## Chaetomium thermophilum CTHT_0065990 – Rab small monomeric GTPase-like protein

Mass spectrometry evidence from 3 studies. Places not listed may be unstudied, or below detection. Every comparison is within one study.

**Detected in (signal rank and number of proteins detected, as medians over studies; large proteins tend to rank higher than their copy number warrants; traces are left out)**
- mycelium | #380 of 3700 (1 study)
- cultured cells | #500 of 5000 (1 study)

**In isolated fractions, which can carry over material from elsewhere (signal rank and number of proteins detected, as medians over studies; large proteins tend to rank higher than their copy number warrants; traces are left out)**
- cultured cells, high-molecular-weight SEC fractions | #690 of 3000 (1 study)